# F2CQN1 Predicted protein in Hordeum vulgare

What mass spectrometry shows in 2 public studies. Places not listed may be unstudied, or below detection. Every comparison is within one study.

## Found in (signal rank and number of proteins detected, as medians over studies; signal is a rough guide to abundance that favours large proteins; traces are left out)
  root | #1000 of 1900 (1 study)
  shoot | #1100 of 1800 (1 study)
  root tip | #2100 of 3900 (1 study)

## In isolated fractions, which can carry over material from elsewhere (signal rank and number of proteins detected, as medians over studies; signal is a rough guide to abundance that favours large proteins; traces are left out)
  root tip, chromosome-depleted fraction | #1100 of 4200 (1 study)